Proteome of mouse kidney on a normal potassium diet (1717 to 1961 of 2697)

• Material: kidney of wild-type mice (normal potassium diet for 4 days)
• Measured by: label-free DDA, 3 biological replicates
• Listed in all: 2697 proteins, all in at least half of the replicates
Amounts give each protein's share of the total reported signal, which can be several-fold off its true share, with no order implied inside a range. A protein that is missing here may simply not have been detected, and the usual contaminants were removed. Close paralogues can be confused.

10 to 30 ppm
• Acyp2 (Acylphosphatase-2)
• Adck1 (AarF domain-containing protein kinase 1)
• Adrm1 (Proteasomal ubiquitin receptor ADRM1)
• Afdn (Afadin)
• Ahcyl1 (S-adenosylhomocysteine hydrolase-like protein 1)
• Aimp1 (Aminoacyl tRNA synthase complex-interacting multifunctional protein 1)
• Amn (Protein amnionless)
• Anp32b (Acidic leucine-rich nuclear phosphoprotein 32 family member B)
• Ap1s1 (AP-1 complex subunit sigma-1A)
• Apob (Apolipoprotein B-100)
• Aqp2 (Aquaporin-2)
• Arfgef2 (Brefeldin A-inhibited guanine nucleotide-exchange protein 2)
• Arhgdib (Rho GDP-dissociation inhibitor 2)
• Asph (Aspartyl/asparaginyl beta-hydroxylase)
• Atp6ap1 (V-type proton ATPase subunit S1)
• Atp6v0d2 (V-type proton ATPase subunit d 2)
• Ca15 (Carbonic anhydrase 15)
• Ca5b (Carbonic anhydrase 5B, mitochondrial)
• Calml4 (Calmodulin-like protein 4)
• Capza1 (F-actin-capping protein subunit alpha-1)
• Cavin1 (Caveolae-associated protein 1)
• Cd82 (CD82 antigen)
• Cdc42bpb (Serine/threonine-protein kinase MRCK beta)
• Cdhr2 (Cadherin-related family member 2)
• Cdhr5 (Cadherin-related family member 5)
• Cdipt (CDP-diacylglycerol--inositol 3-phosphatidyltransferase)
• Cdk5 (Cyclin-dependent kinase 5)
• Cers2 (Ceramide synthase 2)
• Ces1 (Liver carboxylesterase 1)
• Ckb (Creatine kinase B-type)
• Clmn (Calmin)
• Cmc1 (COX assembly mitochondrial protein homolog)
• Coa6 (Cytochrome c oxidase assembly factor 6 homolog)
• Coa7 (Cytochrome c oxidase assembly factor 7)
• Col6a1 (Collagen alpha-1(VI) chain)
• Cops7a (COP9 signalosome complex subunit 7a)
• Coq3 (Ubiquinone biosynthesis O-methyltransferase, mitochondrial)
• Coq6 (Ubiquinone biosynthesis monooxygenase COQ6, mitochondrial)
• Cox7b (Cytochrome c oxidase subunit 7B, mitochondrial)
• Cpped1 (Serine/threonine-protein phosphatase CPPED1)
• Creg1 (Protein CREG1)
• Csnk2b (Casein kinase II subunit beta)
• Cst3 (Cystatin-C)
• Cul3 (Cullin-3)
• Cyb5r1 (NADH-cytochrome b5 reductase 1)
• Cyp27a1 (Sterol 26-hydroxylase, mitochondrial)
• Cyp2d9 (Cytochrome P450 2D9)
• Ddah2 (Putative hydrolase DDAH2)
• Dhrs7b (Dehydrogenase/reductase SDR family member 7B)
• Dnajc3 (DnaJ homolog subfamily C member 3)
• Dnajc5 (DnaJ homolog subfamily C member 5)
• Dnph1 (5-hydroxymethyl-dUMP N-hydrolase)
• Dst (Dystonin)
• Dusp3 (Dual specificity protein phosphatase 3)
• Dync2h1 (Cytoplasmic dynein 2 heavy chain 1)
• Eftud2 (116 kDa U5 small nuclear ribonucleoprotein component)
• Egfr (Epidermal growth factor receptor)
• Eif4b (Eukaryotic translation initiation factor 4B)
• Emc1 (ER membrane protein complex subunit 1)
• Endog (Endonuclease G, mitochondrial)
• Erap1 (Endoplasmic reticulum aminopeptidase 1)
• Erh (Enhancer of rudimentary homolog)
• F11r (Junctional adhesion molecule A)
• Fabp5 (Fatty acid-binding protein 5)
• Fam136a (Protein FAM136A)
• Farp1 (FERM, ARHGEF and pleckstrin domain-containing protein 1)
• Fcgrt (IgG receptor FcRn large subunit p51)
• Fgf1 (Fibroblast growth factor 1)
• Flot2 (Flotillin-2)
• Fundc2 (FUN14 domain-containing protein 2)
• Fxn (Frataxin, mitochondrial)
• Fxr1 (RNA-binding protein FXR1)
• Gabarapl1/Gabarap/Gabarapl2 (Gamma-aminobutyric acid receptor-associated protein-like 1)
• Gatd1 (Glutamine amidotransferase-like class 1 domain-containing protein 1)
• Gcn1 (Stalled ribosome sensor GCN1)
• Gcnt1 (Beta-1,3-galactosyl-O-glycosyl-glycoprotein beta-1,6-N-acetylglucosaminyltransferase)
• Ggact (Gamma-glutamylaminecyclotransferase)
• Ghitm (Growth hormone-inducible transmembrane protein)
• Gnpnat1 (Glucosamine 6-phosphate N-acetyltransferase)
• Gns (N-acetylglucosamine-6-sulfatase)
• Gps1 (COP9 signalosome complex subunit 1)
• Guk1 (Guanylate kinase)
• Hacd3 (Very-long-chain (3R)-3-hydroxyacyl-CoA dehydratase 3)
• Hdac2 (Histone deacetylase 2)
• Higd1a (HIG1 domain family member 1A, mitochondrial)
• Hint3 (Adenosine 5'-monophosphoramidase HINT3)
• Hmgb3 (High mobility group protein B3)
• Hmgn2 (Non-histone chromosomal protein HMG-17)
• Hnrnpll (Heterogeneous nuclear ribonucleoprotein L-like)
• Hnrnpul1 (Heterogeneous nuclear ribonucleoprotein U-like protein 1)
• Hspa12a (Heat shock 70 kDa protein 12A)
• Hspb1 (Heat shock protein beta-1)
• Ighg1 (Ig gamma-1 chain C region secreted form)
• Ighm (Immunoglobulin heavy constant mu)
• Ilf2 (Interleukin enhancer-binding factor 2)
• Impdh2 (Inosine-5'-monophosphate dehydrogenase 2)
• Ipo5 (Importin-5)
• Iscu (Iron-sulfur cluster assembly enzyme ISCU)
• Itih4 (Inter alpha-trypsin inhibitor, heavy chain 4)
• Kif13a (Kinesin-like protein KIF13A)
• Kpna4 (Importin subunit alpha-3)
• Kpna6 (Importin subunit alpha-7)
• Kras (GTPase KRas)
• Lad1 (Ladinin-1)
• Lamtor1 (Ragulator complex protein LAMTOR1)
• Lars2 (Probable leucine--tRNA ligase, mitochondrial)
• Lpcat3 (Lysophospholipid acyltransferase 5)
• Lrrk1 (Leucine-rich repeat serine/threonine-protein kinase 1)
• Magt1 (Dolichyl-diphosphooligosaccharide--protein glycosyltransferase subunit MAGT1)
• Man2a1 (Alpha-mannosidase 2)
• Man2b1 (Lysosomal alpha-mannosidase)
• Mapk14 (Mitogen-activated protein kinase 14)
• Mapt (Microtubule-associated protein tau)
• Marcks (Myristoylated alanine-rich C-kinase substrate)
• Mcts1/Mcts2 (Malignant T-cell-amplified sequence 1)
• Mecp2 (Methyl-CpG-binding protein 2)
• Mesd (LRP chaperone MESD)
• Mmaa (Methylmalonic aciduria type A homolog, mitochondrial)
• Mrpl27 (Large ribosomal subunit protein bL27m)
• Mrpl28 (Large ribosomal subunit protein bL28m)
• Mrpl4 (Large ribosomal subunit protein uL4m)
• Mrpl47 (Large ribosomal subunit protein uL29m)
• Mrps11 (Small ribosomal subunit protein uS11m)
• Mrps27 (Small ribosomal subunit protein mS27)
• Mrps5 (Small ribosomal subunit protein uS5m)
• Mrps9 (Small ribosomal subunit protein uS9m)
• Msrb2 (Methionine-R-sulfoxide reductase B2, mitochondrial)
• Mtdh (Protein LYRIC)
• Mthfs (5-formyltetrahydrofolate cyclo-ligase)
• Myo18a (Unconventional myosin-XVIIIa)
• Ndrg3 (Protein NDRG3)
• Nedd8 (Ubiquitin-like protein NEDD8)
• Nfu1 (NFU1 iron-sulfur cluster scaffold homolog, mitochondrial)
• Niban2 (Protein Niban 2)
• Nif3l1 (NIF3-like protein 1)
• Nop58 (Nucleolar protein 58)
• Nt5c2 (Cytosolic purine 5'-nucleotidase)
• Nt5c3a (Cytosolic 5'-nucleotidase 3A)
• Nt5e (5'-nucleotidase)
• Nudt11/Nudt10/Nudt4 (Diphosphoinositol polyphosphate phosphohydrolase 3-beta)
• Nudt21 (Cleavage and polyadenylation specificity factor subunit 5)
• Nudt8 (Mitochondrial coenzyme A diphosphatase NUDT8)
• Numa1 (Nuclear mitotic apparatus protein 1)
• Ociad1 (OCIA domain-containing protein 1)
• Osbp (Oxysterol-binding protein 1)
• Pakap (PALM2-AKAP2 fusion protein)
• Pcmt1 (Protein-L-isoaspartate(D-aspartate) O-methyltransferase)
• Pdk1 ([Pyruvate dehydrogenase (acetyl-transferring)] kinase isozyme 1, mitochondrial)
• Pgm2 (Phosphopentomutase)
• Pgrmc2 (Membrane-associated progesterone receptor component 2)
• Phyhd1 (Phytanoyl-CoA dioxygenase domain-containing protein 1)
• Plaa (Phospholipase A-2-activating protein)
• Ppic (Peptidyl-prolyl cis-trans isomerase C)
• Ppid (Peptidyl-prolyl cis-trans isomerase D)
• Ppp1r12a (Protein phosphatase 1 regulatory subunit 12A)
• Ppp5c (Serine/threonine-protein phosphatase 5)
• Ppp6c (Serine/threonine-protein phosphatase 6 catalytic subunit)
• Prcp (Lysosomal Pro-X carboxypeptidase)
• Prkag1 (5'-AMP-activated protein kinase subunit gamma-1)
• Prmt1 (Protein arginine N-methyltransferase 1)
• Psap (Prosaposin)
• Psat1 (Phosphoserine aminotransferase)
• Psmd14 (26S proteasome non-ATPase regulatory subunit 14)
• Psmd9 (26S proteasome non-ATPase regulatory subunit 9)
• Pxmp2 (Peroxisomal membrane protein 2)
• Pygl (Glycogen phosphorylase, liver form)
• Rab3gap1 (Rab3 GTPase-activating protein catalytic subunit)
• Rab5a (Ras-related protein Rab-5A)
• Rad23b (UV excision repair protein RAD23 homolog B)
• Rbm8a (RNA-binding protein 8A)
• Rbpms2 (RNA-binding protein with multiple splicing 2)
• Rbx1 (E3 ubiquitin-protein ligase RBX1)
• Rdh13 (Retinol dehydrogenase 13)
• Rhoc (Rho-related GTP-binding protein RhoC)
• Rictor (Rapamycin-insensitive companion of mTOR)
• Ruvbl2 (RuvB-like 2)
• Sarnp (SAP domain-containing ribonucleoprotein)
• Scfd1 (Sec1 family domain-containing protein 1)
• Sco1 (Protein SCO1 homolog, mitochondrial)
• Scrn3 (Secernin-3)
• Sdc4 (Syndecan-4)
• Sec62 (Translocation protein SEC62)
• Sf3b1 (Splicing factor 3B subunit 1)
• Sf3b3 (Splicing factor 3B subunit 3)
• Sgk2 (Serine/threonine-protein kinase Sgk2)
• Sgpl1 (Sphingosine-1-phosphate lyase 1)
• Sgta (Small glutamine-rich tetratricopeptide repeat-containing protein alpha)
• Sh3bgrl (Adapter Sh3bgrl)
• Sigirr (Single Ig IL-1-related receptor)
• Sirt2 (NAD-dependent protein deacetylase sirtuin-2)
• Slc12a7 (Solute carrier family 12 member 7)
• Slc25a16 (Solute carrier family 25 member 16)
• Slc25a35 (Solute carrier family 25 member 35)
• Slc25a51 (Mitochondrial nicotinamide adenine dinucleotide transporter SLC25A51)
• Slc26a1 (Sulfate anion transporter 1)
• Slc44a2 (Choline transporter-like protein 2)
• Slc5a12 (Sodium-coupled monocarboxylate transporter 2)
• Slc6a18 (Sodium-dependent neutral amino acid transporter B(0)AT3)
• Slc9a3 (Sodium/hydrogen exchanger 3)
• Slco1a6 (Solute carrier organic anion transporter family member 1A6)
• Smap1 (Stromal membrane-associated protein 1)
• Smpd2 (Sphingomyelin phosphodiesterase 2)
• Snrnp200 (U5 small nuclear ribonucleoprotein 200 kDa helicase)
• Snrnp70 (U1 small nuclear ribonucleoprotein 70 kDa)
• Snrpd2 (Small nuclear ribonucleoprotein Sm D2)
• Snrpe (Small nuclear ribonucleoprotein E)
• Snrpf (Small nuclear ribonucleoprotein F)
• Snrpg (Small nuclear ribonucleoprotein G)
• Snu13 (NHP2-like protein 1)
• Snx27 (Sorting nexin-27)
• Sorbs1 (Sorbin and SH3 domain-containing protein 1)
• Spcs2 (Signal peptidase complex subunit 2)
• Srp68 (Signal recognition particle subunit SRP68)
• Srrt (Serrate RNA effector molecule homolog)
• Srsf5 (Serine/arginine-rich splicing factor 5)
• Ssbp1 (Single-stranded DNA-binding protein, mitochondrial)
• Stard5 (StAR-related lipid transfer protein 5)
• Stk24/Stk26/Stk25 (Serine/threonine-protein kinase 24)
• Stx3 (Syntaxin-3)
• Stx4 (Syntaxin-4)
• Stxbp3 (Syntaxin-binding protein 3)
• Surf6 (Surfeit locus protein 6)
• Syne2 (Nesprin-2)
• Tbcb (Tubulin-folding cofactor B)
• Tcn2 (Transcobalamin-2)
• Tfrc (Transferrin receptor protein 1)
• Thrap3 (Thyroid hormone receptor-associated protein 3)
• Timm29 (Mitochondrial import inner membrane translocase subunit Tim29)
• Tmco1 (Calcium load-activated calcium channel)
• Tnfaip8 (Tumor necrosis factor alpha-induced protein 8)
• Tomm22 (Mitochondrial import receptor subunit TOM22 homolog)
• Trappc3 (Trafficking protein particle complex subunit 3)
• Trpv4 (Transient receptor potential cation channel subfamily V member 4)
• U2af2 (Splicing factor U2AF 65 kDa subunit)
• Ubr4 (E3 ubiquitin-protein ligase UBR4)
• Uchl1 (Ubiquitin carboxyl-terminal hydrolase isozyme L1)
• Ufm1 (Ubiquitin-fold modifier 1)
• Umps (Uridine 5'-monophosphate synthase)
• Usp10 (Ubiquitin carboxyl-terminal hydrolase 10)
• Usp9x (Ubiquitin carboxyl-terminal hydrolase 9X)
• Vps25 (Vacuolar protein-sorting-associated protein 25)
• Vps45 (Vacuolar protein sorting-associated protein 45)
• Vps4b (Vacuolar protein sorting-associated protein 4B)
• Xdh (Xanthine dehydrogenase/oxidase)
• Yes1/Src (Tyrosine-protein kinase Yes)